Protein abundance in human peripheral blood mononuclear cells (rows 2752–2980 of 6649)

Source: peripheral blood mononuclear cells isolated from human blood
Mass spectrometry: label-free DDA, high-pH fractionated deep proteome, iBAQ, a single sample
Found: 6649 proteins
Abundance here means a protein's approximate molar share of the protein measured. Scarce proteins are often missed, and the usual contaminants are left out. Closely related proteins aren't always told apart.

ER membrane protein complex subunit 3 (EMC3): 19 ppm; DNA replication licensing factor MCM7 (MCM7): 19 ppm; Extracellular matrix protein 1 (ECM1): 19 ppm; NADH-ubiquinone oxidoreductase chain 5 (MT-ND5): 19 ppm; Lysophosphatidylserine lipase ABHD12 (ABHD12): 19 ppm; CD82 antigen (CD82): 19 ppm; ADP-ribosylation factor-binding protein GGA3 (GGA3): 19 ppm; Methylcrotonoyl-CoA carboxylase beta chain, mitochondrial (MCCC2): 19 ppm; Glycogen synthase kinase-3 alpha (GSK3A): 19 ppm; Vacuolar protein sorting-associated protein 26C (VPS26C): 19 ppm; Leucine-rich repeat-containing protein 40 (LRRC40): 19 ppm; TBC1 domain family member 10B (TBC1D10B): 19 ppm; Cerebral cavernous malformations 2 protein (CCM2): 19 ppm; Vacuolar protein sorting-associated protein 16 homolog (VPS16): 19 ppm; Golgi SNAP receptor complex member 2 (GOSR2): 19 ppm; Dystroglycan 1 (DAG1): 19 ppm; Large ribosomal subunit protein uL4m (MRPL4): 19 ppm; ATP-dependent RNA helicase DDX24 (DDX24): 19 ppm; Ubiquitin-like modifier-activating enzyme 5 (UBA5): 18 ppm; Nuclear autoantigen Sp-100 (SP100): 18 ppm; Exocyst complex component 2 (EXOC2): 18 ppm; DnaJ homolog subfamily C member 13 (DNAJC13): 18 ppm; Sorting nexin-15 (SNX15): 18 ppm; Coiled-coil domain-containing protein 9 (CCDC9): 18 ppm; Ras-related protein Rab-38 (RAB38): 18 ppm; Serine/threonine-protein kinase 38-like (STK38L): 18 ppm; Integrin alpha-X (ITGAX): 18 ppm; Protein canopy homolog 4 (CNPY4): 18 ppm; Elongation factor-like GTPase 1 (EFL1): 18 ppm; ORM1-like protein 3 (ORMDL3): 18 ppm.
ATP-dependent (S)-NAD(P)H-hydrate dehydratase (NAXD): 18 ppm; Translocating chain-associated membrane protein 1 (TRAM1): 18 ppm; Prenylcysteine oxidase 1 (PCYOX1): 18 ppm; Ras-related protein Rab-13 (RAB13): 18 ppm; Microtubule actin crosslinking factor 1 (MACF1): 18 ppm; General transcription factor IIF subunit 2 (GTF2F2): 18 ppm; E3 ubiquitin-protein ligase UBR4 (UBR4): 18 ppm; Protein PRRC2C (PRRC2C): 18 ppm; Set1/Ash2 histone methyltransferase complex subunit ASH2 (ASH2L): 18 ppm; FHF complex subunit HOOK interacting protein 2A (FHIP2A): 18 ppm; Protein VAC14 homolog (VAC14): 18 ppm; Thiamine-triphosphatase (THTPA): 18 ppm; Galectin-2 (LGALS2): 18 ppm; Calcium/calmodulin-dependent protein kinase type II subunit gamma (CAMK2G): 18 ppm; Coiled-coil-helix-coiled-coil-helix domain-containing protein 2 (CHCHD2/CHCHD2P9): 18 ppm; Nuclear pore complex protein Nup153 (NUP153): 18 ppm; Riboflavin kinase (RFK): 18 ppm; MICOS complex subunit MIC26 (APOO): 18 ppm; NADPH--cytochrome P450 reductase (POR): 18 ppm; Plasma membrane calcium-transporting ATPase 4 (ATP2B4): 18 ppm; Serine/threonine-protein phosphatase 6 catalytic subunit (PPP6C): 18 ppm; C-Jun-amino-terminal kinase-interacting protein 4 (SPAG9): 18 ppm; Sterol O-acyltransferase 1 (SOAT1): 18 ppm; Smoothelin (SMTN): 18 ppm; Serine/threonine-protein kinase PRP4 homolog (PRP4K): 18 ppm; Outer mitochondrial transmembrane helix translocase (ATAD1): 18 ppm; MOB kinase activator 2 (MOB2): 18 ppm; 2'-5'-oligoadenylate synthase 3 (OAS3): 18 ppm; Porphobilinogen deaminase (HMBS): 18 ppm; UDP-N-acetylglucosamine--peptide N-acetylglucosaminyltransferase 110 kDa subunit (OGT): 18 ppm.
FAST kinase domain-containing protein 4 (TBRG4): 18 ppm; Histone chaperone ASF1A (ASF1A): 18 ppm; Negative elongation factor A (NELFA): 18 ppm; NF-kappa-B inhibitor beta (NFKBIB): 18 ppm; Zinc finger protein 428 (ZNF428): 18 ppm; Coiled-coil domain-containing protein 25 (CCDC25): 18 ppm; CCAAT/enhancer-binding protein beta (CEBPB): 18 ppm; Small ribosomal subunit protein mS35 (MRPS35): 18 ppm; Glutaryl-CoA dehydrogenase, mitochondrial (GCDH): 18 ppm; Large ribosomal subunit protein mL50 (MRPL50): 18 ppm; Caspase-10 (CASP10): 18 ppm; RNA-binding protein 10 (RBM10): 18 ppm; Serine--tRNA ligase, mitochondrial (SARS2): 18 ppm; Guanine nucleotide-binding protein-like 1 (GNL1): 18 ppm; Regulator of G-protein signaling 14 (RGS14): 18 ppm; Succinate-semialdehyde dehydrogenase, mitochondrial (ALDH5A1): 18 ppm; Pyruvate dehydrogenase protein X component, mitochondrial (PDHX): 18 ppm; UPF0688 protein C1orf174 (C1orf174): 18 ppm; Ribosome biogenesis protein BRX1 homolog (BRIX1): 18 ppm; Cytosolic iron-sulfur assembly component 2B (CIAO2B): 18 ppm; Deubiquitinating protein VCPIP1 (VCPIP1): 18 ppm; Ribosome production factor 2 homolog (RPF2): 18 ppm; Non-homologous end-joining factor 1 (NHEJ1): 18 ppm; Protein O-glucosyltransferase 1 (POGLUT1): 18 ppm; Plasma membrane ascorbate-dependent reductase CYBRD1 (CYBRD1): 18 ppm; 40-kDa huntingtin-associated protein (F8A1): 18 ppm; 5'-AMP-activated protein kinase subunit gamma-1 (PRKAG1): 18 ppm; Runt-related transcription factor 3 (RUNX3): 18 ppm; CD180 antigen (CD180): 17 ppm; AP-2 complex subunit alpha-2 (AP2A2): 17 ppm.
NCK-interacting protein with SH3 domain (NCKIPSD): 17 ppm; Caspase recruitment domain-containing protein 8 (CARD8): 17 ppm; TBC1 domain family member 22A (TBC1D22A): 17 ppm; Armadillo repeat-containing X-linked protein 3 (ARMCX3): 17 ppm; Vesicle-associated membrane protein 4 (VAMP4): 17 ppm; Tetraspanin-15 (TSPAN15): 17 ppm; Twinfilin-1 (TWF1): 17 ppm; NAD-dependent protein deacetylase sirtuin-2 (SIRT2): 17 ppm; Chromatin modification-related protein MEAF6 (MEAF6): 17 ppm; Dimethyladenosine transferase (DIMT1): 17 ppm; Pleckstrin homology domain-containing family F member 2 (PLEKHF2): 17 ppm; Serine beta-lactamase-like protein LACTB, mitochondrial (LACTB): 17 ppm; Gamma-interferon-inducible lysosomal thiol reductase (IFI30): 17 ppm; WD repeat-containing protein 5 (WDR5): 17 ppm; DNA polymerase epsilon subunit 3 (POLE3): 17 ppm; Mitogen-activated protein kinase kinase kinase kinase 1 (MAP4K1): 17 ppm; Signal-induced proliferation-associated protein 1 (SIPA1): 17 ppm; Aldehyde dehydrogenase 1A1 (ALDH1A1): 17 ppm; GTPase-activating protein and VPS9 domain-containing protein 1 (GAPVD1): 17 ppm; Large ribosomal subunit protein bL17m (MRPL17): 17 ppm; Phosphopantothenoylcysteine decarboxylase (PPCDC): 17 ppm; C-terminal-binding protein 2 (CTBP2): 17 ppm; Small acidic protein (SMAP): 17 ppm; Protein phosphatase 1L (PPM1L): 17 ppm; E3 ubiquitin-protein ligase RNF170 (RNF170): 17 ppm; Acireductone dioxygenase (ADI1): 17 ppm; Beta-galactoside alpha-2,6-sialyltransferase 1 (ST6GAL1): 17 ppm; Guanine nucleotide-binding protein-like 3 (GNL3): 17 ppm; Amidophosphoribosyltransferase (PPAT): 17 ppm; Iron-responsive element-binding protein 2 (IREB2): 17 ppm.
DnaJ homolog subfamily C member 17 (DNAJC17): 17 ppm; Inositol polyphosphate-5-phosphatase A (INPP5A): 17 ppm; Inhibitor of nuclear factor kappa-B kinase subunit beta (IKBKB): 17 ppm; RanBP-type and C3HC4-type zinc finger-containing protein 1 (RBCK1): 17 ppm; DNA-directed RNA polymerase II subunit RPB1 (POLR2A): 17 ppm; Proto-oncogene c-Rel (REL): 17 ppm; Torsin-1A-interacting protein 2 (TOR1AIP2): 17 ppm; Zinc finger CCHC domain-containing protein 8 (ZCCHC8): 17 ppm; Inositol polyphosphate 4-phosphatase type II (INPP4B): 17 ppm; Protein unc-119 homolog B (UNC119B): 17 ppm; Mediator of RNA polymerase II transcription subunit 18 (MED18): 17 ppm; Mini-chromosome maintenance complex-binding protein (MCMBP): 17 ppm; Deoxyribonuclease-2-alpha (DNASE2): 17 ppm; Pyridoxal-dependent decarboxylase domain-containing protein 1 (PDXDC1): 17 ppm; Uridine phosphorylase 1 (UPP1): 17 ppm; DnaJ homolog subfamily A member 3, mitochondrial (DNAJA3): 17 ppm; Engulfment and cell motility protein 2 (ELMO2): 17 ppm; Leukocyte-associated immunoglobulin-like receptor 1 (LAIR1): 17 ppm; Retinol dehydrogenase 14 (RDH14): 17 ppm; Resistin (RETN): 17 ppm; Pre-mRNA-processing factor 6 (PRPF6): 17 ppm; Rho GTPase-activating protein 15 (ARHGAP15): 17 ppm; Iron-sulfur cluster assembly enzyme ISCU (ISCU): 17 ppm; Cleavage stimulation factor subunit 1 (CSTF1): 17 ppm; HLA class I histocompatibility antigen, alpha chain F (HLA-F): 17 ppm; Phospholipid transfer protein C2CD2L (C2CD2L): 17 ppm; Proteasome adapter and scaffold protein ECM29 (ECPAS): 17 ppm; Type II inositol 1,4,5-trisphosphate 5-phosphatase (INPP5B): 17 ppm; Thioredoxin reductase 2, mitochondrial (TXNRD2): 17 ppm; Large ribosomal subunit protein mL42 (MRPL42): 17 ppm.
Apolipoprotein L2 (APOL2): 17 ppm; Trafficking protein particle complex subunit 1 (TRAPPC1): 17 ppm; Serine/threonine-protein kinase A-Raf (ARAF): 17 ppm; Protein YIPF4 (YIPF4): 16 ppm; Protein transport protein Sec24A (SEC24A): 16 ppm; Large ribosomal subunit protein uL29m (MRPL47): 16 ppm; Tubulin-specific chaperone E (TBCE): 16 ppm; Myeloid differentiation primary response protein MyD88 (MYD88): 16 ppm; Sorting nexin-9 (SNX9): 16 ppm; GDP-L-fucose synthase (GFUS): 16 ppm; Lipase member H (LIPH): 16 ppm; Pre-mRNA-splicing factor 38A (PRPF38A): 16 ppm; CWF19-like protein 1 (CWF19L1): 16 ppm; Large ribosomal subunit protein mL46 (MRPL46): 16 ppm; Shootin-1 (SHTN1): 16 ppm; CD99 antigen-like protein 2 (CD99L2): 16 ppm; CCR4-NOT transcription complex subunit 1 (CNOT1): 16 ppm; V-type proton ATPase 116 kDa subunit a 3 (TCIRG1): 16 ppm; Pyrin (MEFV): 16 ppm; DNA replication licensing factor MCM2 (MCM2): 16 ppm; Reticulon-2 (RTN2): 16 ppm; tRNA N6-adenosine threonylcarbamoyltransferase (OSGEP): 16 ppm; Glutathione peroxidase 7 (GPX7): 16 ppm; Complement factor D (CFD): 16 ppm; E3 ubiquitin-protein ligase RNF114 (RNF114): 16 ppm; Sterol-4-alpha-carboxylate 3-dehydrogenase, decarboxylating (NSDHL): 16 ppm; Tyrosine-protein phosphatase non-receptor type 7 (PTPN7): 16 ppm; Carnitine O-acetyltransferase (CRAT): 16 ppm; Neurocalcin-delta (NCALD): 16 ppm; m-AAA protease-interacting protein 1, mitochondrial (MAIP1): 16 ppm.
Cohesin subunit SA-2 (STAG2): 16 ppm; Fragile X messenger ribonucleoprotein 1 (FMR1): 16 ppm; Dual specificity tyrosine-phosphorylation-regulated kinase 1A (DYRK1A/DYRK1B): 16 ppm; CCR4-NOT transcription complex subunit 7 (CNOT7): 16 ppm; Deubiquitinase OTUD6B (OTUD6B): 16 ppm; Protein phosphatase 1 regulatory subunit 21 (PPP1R21): 16 ppm; Ubiquitin-conjugating enzyme E2 G1 (UBE2G1): 16 ppm; Secretory carrier-associated membrane protein 4 (SCAMP4): 16 ppm; Cytochrome P450 4F3 (CYP4F3): 16 ppm; ER membrane protein complex subunit 1 (EMC1): 16 ppm; Leucine-rich repeat protein SHOC-2 (SHOC2): 16 ppm; BRI3-binding protein (BRI3BP): 16 ppm; Nuclear pore complex protein Nup214 (NUP214): 16 ppm; Geranylgeranyl pyrophosphate synthase (GGPS1): 16 ppm; Rab11 family-interacting protein 3 (RAB11FIP3): 16 ppm; Transportin-2 (TNPO2): 16 ppm; Insulin-like growth factor 2 mRNA-binding protein 2 (IGF2BP2): 16 ppm; Putative WAS protein family homolog 3 (WASH3P/WASH2P/WASHC1): 16 ppm; MYG1 exonuclease (MYG1): 16 ppm; Ubiquitin thioesterase OTU1 (YOD1): 16 ppm; Inositol polyphosphate 1-phosphatase (INPP1): 16 ppm; Exocyst complex component 7 (EXOC7): 16 ppm; TIR domain-containing adapter molecule 2 (TICAM2/TMED7): 16 ppm; Transmembrane protein 87B (TMEM87B): 16 ppm; Translocation protein SEC63 homolog (SEC63): 16 ppm; Rabankyrin-5 (ANKFY1): 16 ppm; RNA-binding protein 42 (RBM42): 16 ppm; Chitobiosyldiphosphodolichol beta-mannosyltransferase (ALG1): 16 ppm; Epimerase family protein SDR39U1 (SDR39U1): 16 ppm; Semaphorin-4D (SEMA4D): 16 ppm.
Serine/threonine-protein phosphatase 2A 56 kDa regulatory subunit epsilon isoform (PPP2R5E): 16 ppm; DDB1- and CUL4-associated factor 7 (DCAF7): 16 ppm; Nuclear pore complex protein Nup98-Nup96 (NUP98): 16 ppm; Nidogen-2 (NID2): 16 ppm; Thiamine pyrophosphokinase 1 (TPK1): 16 ppm; Desmin (DES): 16 ppm; Nuclear cap-binding protein subunit 3 (NCBP3): 16 ppm; Poly(A) polymerase alpha (PAPOLA): 16 ppm; Keratin, type II cytoskeletal 8 (KRT8): 16 ppm; CD2 antigen cytoplasmic tail-binding protein 2 (CD2BP2): 16 ppm; Lariat debranching enzyme (DBR1): 16 ppm; Fascin (FSCN1): 16 ppm; Cullin-4A (CUL4A): 16 ppm; Cleavage stimulation factor subunit 3 (CSTF3): 16 ppm; Long-chain fatty acid transport protein 4 (SLC27A4): 16 ppm; Upstream stimulatory factor 1 (USF1): 16 ppm; Protein diaphanous homolog 2 (DIAPH2): 16 ppm; Methylenetetrahydrofolate reductase (NADPH) (MTHFR): 16 ppm; Glucocorticoid modulatory element-binding protein 2 (GMEB2): 16 ppm.